Ido2, Indoleamine 2,3-dioxygenase 2, Mus musculus

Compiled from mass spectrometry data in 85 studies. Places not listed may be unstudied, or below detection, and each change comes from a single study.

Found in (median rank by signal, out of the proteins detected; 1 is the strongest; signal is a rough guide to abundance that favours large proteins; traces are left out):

- liver; rank 1200 of 4800 (81 studies, middle half 970 to 1700)
- primary hepatocytes; rank 1600 of 4900 (2 studies, 1400 to 1800)
- hepatocytes; rank 2000 of 3900 (5 studies, 570 to 3400)
- brain; rank 4300 of 8300 (2 studies, 3900 to 4700)
- kidney; rank 4100 of 7400 (3 studies, 3900 to 4900)

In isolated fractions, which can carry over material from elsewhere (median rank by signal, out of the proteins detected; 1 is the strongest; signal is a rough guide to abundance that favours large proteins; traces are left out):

- liver, cytoplasm; rank 1300 of 6600 (1 study)

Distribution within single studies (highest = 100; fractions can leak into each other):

- liver 100, brain 26, kidney 21
- liver 100, kidney 21, brain 18
- liver 100

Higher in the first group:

- 4 weeks vs 1 week of age [kidney of C57BL/6J mice]: quantified only in 4 weeks (n=10)
- NPLC0393 vs no NPLC0393, both with CCl4 [liver of male C57BL/6 mice]: 1.7× (n=3)
- 4 weeks vs 1 week of age [liver of C57BL/6J mice]: 7.7× (n=10)
- p62 T352A knock-in vs p62 wild type, both with hepatocyte Atg7 knockout [cytoplasmic fraction of livers from 3-month-old C57BL/6 mice]: 2.5×

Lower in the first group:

- CCl4 vs olive oil control [liver of male C57BL/6 mice]: 1.8× (n=3)
- hepatocyte Tsc1 knockout with RagA GTP vs wild type [livers of adult female mice after 24 h fasting]: 1.4× (n=4)
- advanced NASH (fibrotic) vs normal [liver of mice]: 2× (n=8)
- liver-specific Lonp1 knockout vs wild type [liver of mice]: 5.4× (n=3)
- hepatocyte-specific Atg7 knockout vs control [cytoplasmic fraction of livers from 3-month-old C57BL/6 mice]: 2.2×
- long-acting glucagon analogue vs vehicle, chow diet [liver of mice]: 1.5× (n=4)

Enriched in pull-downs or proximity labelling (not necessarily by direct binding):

- PROX1 pull-down vs control IgG [anti-PROX1 and control IgG chromatin pull-downs from crosslinked nuclear extracts of liver of adult C57BL/6N mice]: quantified only in PROX1 (n=4)

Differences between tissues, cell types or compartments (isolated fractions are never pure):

- kidney vs liver, ZT4 [Mus musculus nuclear extract]: 6.3× lower (n=3)
- kidney vs liver, ZT7 [Mus musculus nuclear extract]: 7.7× lower (n=3)
- kidney vs liver, ZT10 [Mus musculus nuclear extract]: 9× lower (n=3)
- lobule layer 8 vs lobule layer 1 [hepatocytes sorted by CD73 and E-cadherin from mouse liver]: 1.6× higher (n=5)
- liver vs brain [Mus musculus]: 3.9× higher (n=2)
- liver vs brain [Mus musculus]: 5.6× higher (n=2)